Xanthocillin X competition of probe labelling in Escherichia coli K-12

E. coli K-12 cells were pre-treated with unmodified xanthocillin X or with solvent, and then labelled with the clickable xanthocillin probe XP. Probe-bound proteins were clicked to biotin azide and enriched on avidin beads. Proteins lower after pre-treatment are those whose labelling the parent antibiotic can block.

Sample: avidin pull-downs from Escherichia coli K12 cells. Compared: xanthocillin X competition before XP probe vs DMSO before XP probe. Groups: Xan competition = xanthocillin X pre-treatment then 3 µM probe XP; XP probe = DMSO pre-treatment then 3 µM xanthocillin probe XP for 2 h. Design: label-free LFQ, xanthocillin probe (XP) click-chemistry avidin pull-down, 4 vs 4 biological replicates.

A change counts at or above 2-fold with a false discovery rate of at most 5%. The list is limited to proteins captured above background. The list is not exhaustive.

Of 1080 proteins compared, 5 were higher and 6 lower in “Xan competition” than in “XP probe”.

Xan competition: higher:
- hybA — 14×, 4/4 agree
- oppD — 9.1×, 4/4 agree
- lipA — 3.5×, 4/4 agree
- glcF — 3×, 4/4 agree
- ykgF — 3×, 4/4 agree

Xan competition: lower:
- ycjY — 19×, 4/4 agree
- nrfA — 12×, 4/4 agree
- ccp — 4.5×, 3/3 agree
- cysG — 3.1×, 4/4 agree
- katG — 3×, 4/4 agree

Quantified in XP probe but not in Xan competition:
- ygaP — 4/4 replicates

Pre-treatment reduced recovery of the heme proteins NrfA, Ccp and KatG, of siroheme synthase CysG and of YcjY. This suggests the parent compound and the probe compete for tetrapyrrole-containing sites. A few proteins, such as HybA and OppD, were recovered more strongly after pre-treatment.